== Cysteine sulfinic acid decarboxylase (orf19.12848), Candida albicans ==

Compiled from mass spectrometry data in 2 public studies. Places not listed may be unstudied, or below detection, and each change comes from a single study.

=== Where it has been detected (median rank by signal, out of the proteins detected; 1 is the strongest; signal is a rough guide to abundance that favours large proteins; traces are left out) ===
- cultured cells — no. 750 of 3300 (1 study)
- bone marrow-derived macrophages (Mus musculus with Candida albicans) — no. 3300 of 9300 (1 study)

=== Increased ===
- YNB-NAG vs YNB minimal medium — Candida albicans SC5314 cells — 1.8× (n=4)
- Lee medium vs YNB minimal medium — Candida albicans SC5314 cells — 2.2× (n=4)